Title: Metabolites identified in plain whole-milk yogurt (cow's milk) by positive-mode LC-MS/MS

Plain yogurt made from whole cow's milk was frozen, extracted with ethanol and profiled by C18 reverse-phase liquid chromatography with tandem mass spectrometry in positive ion mode. Yogurt is milk fermented by lactic acid bacteria, which partly break down milk proteins into peptides and amino acids. Compound names come from library spectral matches.

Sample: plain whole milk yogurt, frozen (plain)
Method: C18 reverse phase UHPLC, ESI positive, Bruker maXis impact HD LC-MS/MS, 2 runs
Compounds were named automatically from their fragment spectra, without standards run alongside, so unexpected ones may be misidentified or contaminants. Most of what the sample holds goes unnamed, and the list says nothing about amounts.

Name	Runs identified in
Glycerophosphocholine	2/2
Tryptophan	2/2
Pantothenic acid	1/2
Phenylalanine	1/2
Riboflavin	1/2
Tyrosine	1/2
Tyrosyl-proline	1/2

Riboflavin (vitamin B2) and pantothenic acid (vitamin B5) are both B vitamins that milk supplies in quantity. Tyrosyl-proline is a dipeptide of the kind released when milk proteins are digested during fermentation.